# Mtfr1l Mitochondrial fission regulator 1-like, Mus musculus

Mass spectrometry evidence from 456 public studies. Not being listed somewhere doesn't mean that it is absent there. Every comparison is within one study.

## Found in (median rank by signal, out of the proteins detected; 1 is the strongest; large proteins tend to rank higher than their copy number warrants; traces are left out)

primary neurons  no. 550 of 9200 (1 study)
mixed forebrain culture  no. 530 of 3300 (1 study)
orthotopic ovarian tumor  no. 340 of 930 (1 study)
glomerulus  no. 1000 of 7400 (2 studies, 620 to 1400)
MIN6 cells  no. 1100 of 8300 (1 study)
hepatoma cells  no. 1200 of 8600 (1 study)
ventral mesencephalon  no. 510 of 1500 (1 study)
right ventricle  no. 1000 of 4800 (4 studies, 500 to 1400)
caudate putamen  no. 630 of 1500 (1 study)
mIMCD3 cells  no. 1300 of 5400 (1 study)
mini-oocytes  no. 1300 of 6000 (1 study)
left ventricle  no. 1300 of 4700 (6 studies, 460 to 1700)
medial forebrain bundle  no. 740 of 1500 (1 study)
Y1 cells  no. 1100 of 3400 (1 study)
right atrium  no. 1500 of 5500 (2 studies)
pancreatic islets  no. 1800 of 7200 (4 studies, 1300 to 2400)
brown adipose tissue  no. 1500 of 5000 (8 studies, middle half 1300 to 1700)
left atrium  no. 1600 of 5300 (2 studies, 1500 to 1600)
pancreatic cancer cells  no. 1900 of 7100 (1 study)
thalamus  no. 1600 of 5200 (2 studies, 580 to 2600)
induced regulatory T cells  no. 1400 of 3800 (1 study)
type II pneumocytes  no. 910 of 1600 (1 study)
full-grown oocytes  no. 1300 of 3200 (2 studies, 1100 to 1500)
hepatocytes  no. 1700 of 5300 (4 studies, 620 to 4600)
nucleus accumbens  no. 1300 of 3400 (2 studies, 570 to 2100)
heart  no. 1500 of 4000 (28 studies, middle half 1200 to 1700)
AML12 cells  no. 1600 of 4100 (1 study)
striatum  no. 1800 of 5700 (7 studies, 1100 to 3500)
heart left ventricle  no. 1500 of 3500 (4 studies, 1100 to 2200)
frontal cortex  no. 1800 of 5400 (2 studies, 1700 to 2000)
olfactory bulb  no. 1500 of 3600 (3 studies, 720 to 1700)
C2C12 cells  no. 2000 of 6100 (2 studies, 1400 to 2600)
cerebellum  no. 1900 of 5500 (9 studies, middle half 1600 to 2100)
MII oocytes  no. 1900 of 5200 (3 studies, 1500 to 2000)
aorta  no. 1800 of 4600 (2 studies, 1600 to 2000)
intestinal crypts  no. 1700 of 4100 (1 study)
hippocampus  no. 1900 of 4800 (29 studies, middle half 1600 to 2300)
kidney tubules  no. 2100 of 6100 (2 studies, 2000 to 2100)
primary hepatocytes  no. 1900 of 4900 (2 studies, 1100 to 2700)
brain  no. 2000 of 5300 (39 studies, middle half 1400 to 2500)
muscle  no. 1700 of 3500 (2 studies, 1500 to 1800)
brainstem  no. 2000 of 5000 (2 studies, 1700 to 2300)
cerebral cortex  no. 2300 of 6500 (10 studies, middle half 1700 to 2600)
mast cells  no. 2300 of 6600 (1 study)
kidney  no. 2200 of 5700 (17 studies, middle half 1700 to 2900)
late 1-cell embryo  no. 2100 of 5200 (2 studies, 2000 to 2200)
kidney glomerulus  no. 2700 of 8800 (1 study)
oocytes  no. 1800 of 3600 (4 studies, 1100 to 1900)
1-cell embryo  no. 1500 of 2500 (1 study)
cortex  no. 1900 of 4200 (3 studies, 1100 to 4600)
spinal cord  no. 2200 of 5400 (2 studies, 2100 to 2200)
ovary  no. 2500 of 6900 (2 studies, 1800 to 3100)
cortical neurons  no. 2200 of 5500 (7 studies, 1800 to 3100)
CGR8 cells  no. 2400 of 6000 (1 study)
subcutaneous adipose tissue  no. 2400 of 6200 (2 studies, 1700 to 3100)
colon (Mus musculus with Citrobacter rodentium)  no. 2100 of 4700 (1 study)
intestine  no. 2700 of 7800 (2 studies, 2100 to 3300)
adipose tissue  no. 2500 of 6500 (1 study)
iKras PDAC cells  no. 2200 of 5100 (1 study)
2-cell embryo  no. 1500 of 2200 (1 study)
Hoxb8-derived macrophages  no. 2200 of 5100 (2 studies, 1600 to 2900)
hippocampal CA pyramidal cell layer  no. 1900 of 3800 (1 study)
corpus callosum  no. 2300 of 5100 (2 studies, 2200 to 2300)
dentate gyrus  no. 2000 of 3800 (2 studies, 1900 to 2000)
hypothalamus  no. 2500 of 6300 (5 studies, 2200 to 2800)
visceral adipose tissue  no. 2600 of 6300 (2 studies, 2000 to 3100)
dentate gyrus granule cell layer  no. 2000 of 3700 (1 study)
Purkinje cells  no. 1700 of 2600 (1 study)
small cell lung cancer cells  no. 2500 of 5700 (1 study)
prefrontal cortex  no. 2500 of 5600 (4 studies, 2000 to 3000)
cardiac outflow tract  no. 2600 of 6200 (1 study)
heart infarct border zone  no. 1800 of 2900 (1 study)
C2C12 myotubes  no. 2500 of 5400 (2 studies, 2400 to 2600)
spermatocytes  no. 2800 of 7000 (1 study)
macrophages  no. 2500 of 5500 (2 studies, 1800 to 3200)
brain endothelial cells  no. 2600 of 5500 (3 studies, 2400 to 3100)
astrocytes  no. 2900 of 6800 (2 studies, 2300 to 3500)
skeletal muscle  no. 2200 of 3800 (7 studies, 1800 to 2700)
lung  no. 2800 of 6300 (15 studies, middle half 1800 to 3300)
liver  no. 2600 of 5300 (57 studies, middle half 2000 to 3200)
late 2-cell embryo  no. 2600 of 5200 (2 studies, 2500 to 2600)
stomach  no. 3200 of 8000 (2 studies, 2600 to 3800)
quadriceps muscle  no. 2500 of 4700 (2 studies, 2400 to 2500)
osteoclasts  no. 2100 of 3400 (1 study)
8-cell embryo  no. 2300 of 3900 (2 studies, 1600 to 2900)
gastrocnemius muscle  no. 2300 of 4100 (3 studies, 1800 to 2500)
fetal liver HSPCs  no. 2200 of 3800 (1 study)
GT1-7 cells  no. 2200 of 3700 (1 study)
peritoneal macrophages  no. 3100 of 6800 (1 study)
muscle stem cells  no. 2900 of 5900 (2 studies, 2200 to 3600)
ventral tegmental area  no. 2100 of 3200 (1 study)
hematopoietic progenitor cells  no. 3100 of 6600 (1 study)
LM3 cells  no. 2900 of 5800 (1 study)
neural stem cells  no. 3100 of 6500 (2 studies, 2100 to 4000)
granulosa cells  no. 2100 of 3200 (1 study)
embryonic cerebral cortex  no. 3000 of 6200 (2 studies, 2300 to 3600)
primary myoblasts  no. 2700 of 5000 (2 studies)
BV-2 cells  no. 3500 of 8100 (1 study)
lens  no. 2200 of 3200 (1 study)
LLC cells  no. 2900 of 5500 (1 study)
testis  no. 3400 of 7800 (4 studies, 2400 to 4000)
pancreas  no. 3400 of 7400 (2 studies, 2800 to 3900)
spleen T cells  no. 2300 of 3300 (1 study)
reprogrammed hepatocytes  no. 2400 of 3800 (1 study)
cortical neurons (Mus musculus with West Nile virus)  no. 2700 of 4800 (1 study)
lung tumor  no. 2600 of 4400 (1 study)
Neuro-2a cells  no. 3400 of 7200 (2 studies, 3300 to 3400)
lung fibroblasts  no. 3300 of 7100 (1 study)
fibroblasts  no. 3200 of 6400 (2 studies, 2800 to 3500)
microglia  no. 3200 of 6300 (5 studies, 3000 to 4500)
retina  no. 2700 of 4500 (5 studies, 1900 to 3000)
calvarial osteoblasts  no. 2900 of 4800 (1 study)
soleus muscle  no. 2800 of 4800 (3 studies, 2000 to 3100)
CD8+ T cells  no. 3500 of 7400 (4 studies, 3100 to 5200)
round spermatids  no. 3200 of 6100 (2 studies, 2800 to 3700)
alveolar type 2 cells  no. 2600 of 3700 (1 study)
gastruloids  no. 3100 of 5500 (1 study)
embryonic stem cells  no. 3100 of 5400 (16 studies, middle half 2600 to 3800)
cultured microglia  no. 3500 of 7000 (1 study)
spinal cord neural stem cells  no. 3100 of 5400 (1 study)
γδT17 cells  no. 3300 of 6100 (1 study)
hippocampal neurons  no. 3600 of 7300 (2 studies, 2600 to 4600)
activated B cells  no. 3800 of 7800 (2 studies, 2800 to 4700)
embryonic fibroblasts  no. 3500 of 6700 (15 studies, middle half 2600 to 4200)
glomeruli  no. 4300 of 9700 (1 study)
forebrain  no. 3800 of 7600 (1 study)
spermatogonia  no. 3700 of 7300 (1 study)
skin fibroblasts  no. 3200 of 5400 (1 study)
blood progenitor cells  no. 4000 of 8300 (1 study)
blood myeloid cells  no. 3400 of 6000 (1 study)
gastric epithelial cells  no. 2900 of 4400 (1 study)
pericytes  no. 3100 of 5000 (1 study)
colon epithelial cells  no. 3400 of 5800 (2 studies, 2600 to 4100)
intestinal epithelial cells  no. 3800 of 7300 (1 study)
kidney medullary cells  no. 2900 of 4200 (1 study)
CD4+ T cells  no. 3800 of 7100 (5 studies, 3400 to 5400)
dorsal root ganglion  no. 4300 of 8800 (2 studies, 4200 to 4300)
cecum  no. 2900 of 4200 (1 study)
sciatic nerve  no. 3700 of 6700 (4 studies, 2200 to 4000)
colon epithelium (Mus musculus with Citrobacter rodentium)  no. 3600 of 6300 (1 study)
neocortex  no. 3300 of 5100 (1 study)
marginal zone B cells  no. 3300 of 4900 (1 study)
epididymal white adipose tissue  no. 3700 of 6100 (2 studies, 3200 to 4100)
splenic marginal zone B cells  no. 3300 of 4900 (1 study)
activated CD4+ T cells  no. 3300 of 4800 (1 study)
immortalized bone marrow-derived macrophages  no. 3300 of 4900 (2 studies, 2400 to 4200)
NIH-3T3 cells  no. 3500 of 5700 (1 study)
thymus  no. 4200 of 7900 (2 studies, 3900 to 4500)
bEnd.3 cells  no. 3600 of 5600 (1 study)
somites  no. 4100 of 7500 (1 study)
gonadal adipose tissue  no. 3800 of 6400 (1 study)
B cells  no. 3700 of 6000 (1 study)
RAW264.7 cells  no. 3700 of 5700 (2 studies, 3400 to 4000)
anterior presomitic mesoderm  no. 4200 of 7500 (1 study)
subcutaneous white adipose tissue  no. 4000 of 6900 (2 studies, 3400 to 4700)
splenic red pulp macrophages  no. 4000 of 6400 (1 study)
posterior presomitic mesoderm  no. 4300 of 7400 (1 study)
spleen  no. 4400 of 7800 (8 studies, middle half 3500 to 4900)
bone marrow-derived macrophages  no. 4000 of 6300 (5 studies, 3200 to 4300)
spleen B cells  no. 3900 of 5900 (2 studies, 3600 to 4200)
colon  no. 4600 of 8200 (4 studies, 1500 to 4900)
thoracic aorta  no. 4600 of 7900 (1 study)
bone marrow inflammatory monocytes  no. 4300 of 6700 (1 study)
distal colon  no. 4000 of 6000 (1 study)
gonadal white adipocytes  no. 4600 of 7600 (1 study)
proximal colon  no. 4100 of 5900 (1 study)
Th2 cells  no. 4500 of 7200 (1 study)
femur  no. 4200 of 6200 (1 study)
T cells  no. 4300 of 6500 (2 studies, 4100 to 4500)
diaphragm  no. 4300 of 6100 (1 study)
embryo head  no. 4800 of 7400 (1 study)
IMG microglial cells  no. 4900 of 7700 (2 studies, 4400 to 5400)
lymph node T cells  no. 4700 of 7000 (1 study)

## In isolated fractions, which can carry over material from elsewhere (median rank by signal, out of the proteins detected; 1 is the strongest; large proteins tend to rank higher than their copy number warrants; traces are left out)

brain and spinal cord, myelin  no. 180 of 4400 (1 study)
Engelbreth-Holm-Swarm sarcoma, extracellular matrix  no. 290 of 1600 (1 study)
brown adipose tissue, mitochondria  no. 430 of 2900 (2 studies, 250 to 610)
RAW264.7 cells, phagosomes  no. 520 of 2800 (1 study)
prefrontal cortex, synaptic membranes  no. 580 of 3100 (1 study)
brain, membranes  no. 960 of 3900 (2 studies, 810 to 1100)
brown adipocytes, mitochondria  no. 900 of 3200 (1 study)
heart, membranes  no. 1100 of 4900 (1 study)
cortical neuron neurites, neurites  no. 1100 of 4500 (1 study)
kidney, nuclear extract  no. 1600 of 7200 (1 study)
hippocampus, synaptosomes  no. 1600 of 6600 (2 studies, 1500 to 1600)
cerebral cortex, synaptoneurosomes  no. 1800 of 8600 (1 study)
cortical neuron soma, soma  no. 1600 of 5800 (1 study)
embryonic stem cells, nucleus  no. 1700 of 6700 (1 study)
liver, nuclear extract  no. 1700 of 6500 (1 study)
cerebral cortex, synaptosomes  no. 2000 of 8100 (1 study)

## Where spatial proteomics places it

mitochondrion  cortical neurons, E14TG2a cells

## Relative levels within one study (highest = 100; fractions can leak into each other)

right ventricle 100, left ventricle 79, right atrium 54, left atrium 46
late 1-cell embryo 100, MII oocytes 96, late 2-cell embryo 59, 4-cell embryo 51, down to morula 44
heart 100, brain 99, kidney 81, skeletal muscle 62, down to large intestine 22
dorsal spinal cord 100, sciatic nerve 22, dorsal root ganglion 17, paw skin 15

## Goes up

splenic CD23+ B cells from mice, purified and stimulated in vitro; TLR9 ligand added vs none, in wild-type B cells stimulated with anti-IgM and anti-CD40: 1.5-fold (n=4)
splenic CD23+ B cells from mice, purified and stimulated in vitro; TLR9 ligand added vs none, in Rock1 knockout B cells stimulated with anti-IgM and anti-CD40: 1.5-fold (n=4)
brain of C57BL/6J mice; 4 weeks vs 1 week of age: 1.6-fold (n=9)
brown adipose tissue of mice; 12 weeks high-fat diet vs chow diet, in wild type: 1.5-fold (n=4)
cultured mouse cells with wild-type ZNG1; Beng50 vs untreated, wild-type cells: quantified only in WT Beng50 (n=4)
cultured mouse cells with mutant ZNG1 vs cultured mouse cells with wild-type ZNG1; ZNG1 mutant vs wild type, both with Beng50: 1.8-fold (n=4)
kidney of C57BL/6J mice; 4 weeks vs 1 week of age: 1.8-fold (n=10)
ultrapure mitochondria isolated from liver of adult male C57BL/6N mice on a high-fat diet; IMT vs vehicle, both on a high-fat diet: 1.6-fold (n=3)
liver of mice; liver-specific Lonp1 knockout vs wild type: 2.4-fold (n=3)
cytoplasmic fraction of livers from 3-month-old C57BL/6 mice; p62 T352A knock-in vs p62 wild type, both with hepatocyte Atg7 knockout: 1.8-fold
allograft tumors of mouse melanoma cells grown in C57BL/6 mice; Ndufs4 knockout vs non-targeting control: 1.5-fold (n=4)
oocytes isolated from mouse ovaries; postnatal day 15 vs day 10: 2-fold (n=6)
primary myoblasts isolated from mouse gastrocnemius muscle and expanded in culture; ERK inhibitor (24 h) vs DMSO: 1.8-fold (n=3)
subcutaneous white adipose tissue of male C57BL/6J mice; cold (5 °C) vs thermoneutral (30 °C), 3 weeks: 2-fold (n=5)

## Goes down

splenic follicular B cells from mice, sorted and activated in culture with anti-IgM and IL-4 for 24 h; Myc knockout vs control: 1.6-fold (n=3)
B cells purified from lymph nodes of adult C57BL/6 mice; anti-CD40 (40 h) vs naive: 1.5-fold (n=3)
B cells purified from lymph nodes of adult C57BL/6 mice; anti-CD40 + IL-4 (40 h) vs naive: 1.6-fold (n=3)
B cells purified from lymph nodes of adult C57BL/6 mice; anti-IgM (40 h) vs naive: 2.9-fold (n=3)
B cells purified from lymph nodes of adult C57BL/6 mice; anti-IgM + anti-CD40 (40 h) vs naive: 2.9-fold (n=3); this study has 2 more such comparisons
blastocysts from C57BL/6J female x PWK/PhJ male mice, cultured in vitro from 8-cell embryos vs full-grown oocytes of C57BL/6J female mice; blastocyst vs full-grown oocyte: 3.6-fold (n=2)
EpCAM+ colonic epithelial cells sorted from distal colon of C57BL/6 mice; wild-type C. rodentium-attached cells (6 dpi) vs uninfected: 1.9-fold (n=3)
EpCAM+ colonic epithelial cells sorted from distal colon of C57BL/6 mice; CRM12 C. rodentium-attached cells (6 dpi) vs uninfected: 1.8-fold (n=3)
EpCAM+ colonic epithelial cells sorted from distal colon of C57BL/6 mice; C. rodentium-attached vs non-attached cells, CRM12 infection at 6 dpi: 1.3-fold (n=3)
mouse embryonic stem cell-derived gastruloids; 48 h vs 0 h: 2.1-fold (n=3)
mouse embryonic stem cell-derived gastruloids; 96 h vs 0 h: 2.1-fold (n=3)
mouse embryonic stem cell-derived gastruloids; 120 h vs 0 h: 1.8-fold (n=3)
left ventricular heart tissue of mice with cardiomyocyte-selective Rhot1/2 deletion or controls; cardiomyocyte Rhot1/2 knockout vs control, at 1 day of age: 1.4-fold (n=6)
left ventricular heart tissue of mice with cardiomyocyte-selective Rhot1/2 deletion or controls; cardiomyocyte Rhot1/2 knockout vs control, at 4 weeks of age: 2.1-fold (n=6)
immortalized mouse macrophages (wild type); LPS (6 h) vs untreated: 5.3-fold (n=3)
mouse oocytes and preimplantation embryos; late 2-cell embryo vs late 1-cell embryo: 1.6-fold (n=3)
liver of C57BL/6N-background mice; Apc/Smad4 intestinal cancer cachexia vs wild-type littermates, females: 1.3-fold (n=2)
cytoplasmic fraction of livers from 3-month-old C57BL/6 mice; hepatocyte-specific Atg7 knockout vs control: 1.8-fold
cytoplasmic fraction of livers from 3-month-old C57BL/6 mice; hepatocyte Atg7 knockout with p62 S351A vs control: 1.8-fold
liver of mice; long-acting glucagon analogue vs vehicle, chow diet: 4.2-fold (n=4)
lung tissue of mice; bleomycin vs saline, in Vcan heterozygous mice: 1.7-fold (n=3)
mouse MBEC4 brain microvascular endothelial cells; low arginine vs normal arginine medium, both with DMSO: 1.9-fold (n=3)
mouse MBEC4 brain microvascular endothelial cells; low arginine vs normal arginine medium, both with GCN2iB: 1.6-fold (n=3)
oocytes isolated from mouse ovaries; postnatal day 5 vs day 2: 1.9-fold (n=6)
pancreas of mice; cerulein-induced acute pancreatitis vs sham: 1.7-fold (n=6)
pancreatic islets of female mice; beta-cell Vps41 knockout vs floxed control: 1.6-fold (n=3)
primary hepatocytes isolated from liver of adult male C57BL/6NTac mice and 2D-cultured vs liver of adult male C57BL/6NTac mice; 24 h 2D culture of primary hepatocytes vs whole liver: 2-fold (n=8)
YFP-high sorted Purkinje neurons of mice; Mfn2 knockout vs control, at 8 weeks: 1.7-fold (n=3)
phagosomes isolated from RAW264.7 mouse macrophages; IFN-γ activation vs resting: 1.6-fold (n=3)
right ventricle of mice; Pkp2 conditional knockout vs control: 1.6-fold (n=5)

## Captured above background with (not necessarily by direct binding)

streptavidin pull-downs of biotinylated proteins from cortex of adult mice with astrocyte-specific AAV expression; astrocyte TurboID pull-down vs tdTomato control pull-down, both PBS-injected: 2.6-fold (n=3)
streptavidin pull-downs of biotinylated proteins from cortex of adult mice with astrocyte-specific AAV expression; astrocyte TurboID pull-down vs tdTomato control pull-down, both LPS-injected: 4.6-fold (n=3)
streptavidin pull-downs of biotinylated proteins from isolated cortical blood vessels of adult mice with astrocyte-specific AAV expression; astrocyte TurboID endfoot pull-down vs tdTomato control pull-down, both PBS-injected: quantified only in TurboID PBS (n=3)
brain tissue of wild-type and R6/2 Huntington's disease model mice, co-immunoprecipitation; anti-RBM5 rabbit antibody pull-down vs no-antibody control, wild type: quantified only in WT RBM5 rabbit Ab (n=4)
streptavidin pull-downs from brainstem of adult mice; TH-Cre;Rosa26-TurboID biotinylated-protein pull-down vs wild-type without TurboID: 3.1-fold (n=3)
affinity pull-downs from cultured mouse cells; wild-type bait pull-down vs control pull-down: quantified only in wild-type bait (n=3)
affinity pull-downs from cultured mouse cells; TUBA4A pull-down vs GFP alone: 5.2-fold (n=8)
streptavidin pull-downs from L3-L5 dorsal root ganglia of adult mice fed biotin water; Advillin-Cre TurboID vs Cre-negative control, both given biotin water: quantified only in TurboID neurons (n=8)

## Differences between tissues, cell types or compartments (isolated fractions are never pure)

Mus musculus; isolated brain endothelial cells vs full brain tissue: 2.7-fold lower (n=4)
Mus musculus; dorsal spinal cord vs dorsal root ganglia: 5.7-fold higher (n=6)
heart tissue of mice; left atrium vs left ventricle: 1.7-fold lower (n=3)
Mus musculus; liver vs brain: 1.4-fold lower (n=2)
Mus musculus; pDC vs cDC1: 2-fold higher (n=4)
heart tissue of mice; right atrium vs right ventricle: 1.9-fold lower (n=3)

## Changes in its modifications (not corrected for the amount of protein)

S100 phosphorylation (Q9CWE0): 3T3-L1 adipocytes differentiated in culture from fibroblasts; BCNU and auranofin (2 h) vs untreated, both stimulated with insulin: 1.5-fold lower (n=4)
S100 phosphorylation (Q9CWE0): mouse 3T3-L1 adipocytes differentiated in culture; chronic insulin vs untreated, both insulin-stimulated: 1.6-fold lower (n=4)
S100 phosphorylation (Q9CWE0): mouse 3T3-L1 adipocytes differentiated in culture; dexamethasone vs untreated, both insulin-stimulated: 4.3-fold higher (n=4)
S100 phosphorylation (Q9CWE0): mouse 3T3-L1 adipocytes differentiated in culture; dexamethasone vs untreated, both unstimulated: 4.9-fold higher (n=4)
S100 phosphorylation (Q9CWE0): mouse Ba/F3 cells expressing FLT3-ITD with the insertion in the juxtamembrane domain; quizartinib (24 h) vs untreated: 2.1-fold higher (n=4)
S100 phosphorylation (Q9CWE0): mouse embryonic fibroblast lysate immobilized on beads, on-bead in vitro kinase assay; wild-type ULK1 vs kinase-dead ULK1: 8.7-fold lower (n=3)
S100 phosphorylation (Q9CWE0): hearts of 15-week-old male FVB mice; ErbB2 knock-in with ERRα knockout vs wild type: 2.2-fold higher (n=5)
S100 phosphorylation (Q9CWE0): liver of adult male fasted mice with inducible hepatocyte-specific Lkb1 deletion or Cre-negative Lkb1 flox littermate controls; hepatocyte Lkb1 knockout vs wild type, fasted: 9.2-fold lower (n=4)
S100 phosphorylation (Q9CWE0): mouse NIH3T3 cell clones stably expressing human Erk1; BVD-523 vs no inhibitor, Erk1 R84S, day 3: 2.5-fold lower (n=3)
S220 phosphorylation (Q9CWE0): mouse 3T3-L1 adipocytes differentiated in culture; dexamethasone vs untreated, both unstimulated: 4.1-fold higher (n=4)
S220 phosphorylation (Q9CWE0): ULK1/ULK2 double knockout mouse embryonic fibroblasts; human ULK1 re-expression vs vector control, both starved in HBSS: 3.5-fold higher (n=5)
S220 phosphorylation (Q9CWE0): quiescent primary lung fibroblasts from mice, grown to confluence in culture; 32 °C vs 37 °C, both in 350 mOsm/l medium: 1.9-fold lower (n=2)
S231 phosphorylation (Q9CWE0): mouse 3T3-L1 adipocytes differentiated in culture; LY2090314 (100 nM, 20 min) vs DMSO: quantified only in DMSO control (n=4)
S235 phosphorylation (Q9CWE0): mouse 3T3-L1 adipocytes differentiated in culture; dexamethasone vs untreated, both insulin-stimulated: 3.3-fold higher (n=4)
S235 phosphorylation (Q9CWE0): mouse 3T3-L1 adipocytes differentiated in culture; antimycin A vs untreated, both insulin-stimulated: 1.6-fold higher (n=4)
S235 phosphorylation (Q9CWE0): mouse 3T3-L1 adipocytes differentiated in culture; dexamethasone vs untreated, both unstimulated: 3.4-fold higher (n=4)
S235 phosphorylation (Q9CWE0): quiescent primary lung fibroblasts from mice, grown to confluence in culture; 450 mOsm/l medium vs 350 mOsm/l control, both at 37 °C: 1.6-fold higher (n=2)
S235 phosphorylation (Q9CWE0): quiescent primary lung fibroblasts from mice, grown to confluence in culture; 32 °C vs 37 °C, both in 350 mOsm/l medium: 1.6-fold lower (n=2)
S235 phosphorylation (Q9CWE0): muscle bundles of mice; compound 258 (2 h) vs vehicle (2 h): 1.6-fold higher (n=5)
S38 phosphorylation (Q9CWE0): mouse 3T3-L1 adipocytes differentiated in culture; insulin (100 nM, 10 min) vs no insulin, in control cells: 1.6-fold lower (n=6)
S38 phosphorylation (Q9CWE0): mouse 3T3-L1 adipocytes differentiated in culture; dexamethasone vs untreated, both insulin-stimulated: 7.4-fold higher (n=4)
S38 phosphorylation (Q9CWE0): mouse 3T3-L1 adipocytes differentiated in culture; antimycin A vs untreated, both insulin-stimulated: 4.5-fold higher (n=4)
S38 phosphorylation (Q9CWE0): mouse 3T3-L1 adipocytes differentiated in culture; dexamethasone vs untreated, both unstimulated: 6.5-fold higher (n=4)
S38 phosphorylation (Q9CWE0): mouse 3T3-L1 adipocytes differentiated in culture; antimycin A vs untreated, both unstimulated: 2.9-fold higher (n=4)
S38 phosphorylation (Q9CWE0): quiescent primary lung fibroblasts from mice, grown to confluence in culture; 450 mOsm/l medium vs 350 mOsm/l control, both at 37 °C: 1.8-fold higher (n=2)
S38 phosphorylation (Q9CWE0): quiescent primary lung fibroblasts from mice, grown to confluence in culture; 32 °C vs 37 °C, both in 350 mOsm/l medium: 1.6-fold lower (n=2)
T41 phosphorylation (Q9CWE0): mouse 3T3-L1 adipocytes differentiated in culture; dexamethasone vs untreated, both insulin-stimulated: 8.2-fold higher (n=4)
T41 phosphorylation (Q9CWE0): mouse 3T3-L1 adipocytes differentiated in culture; dexamethasone vs untreated, both unstimulated: 5.9-fold higher (n=4)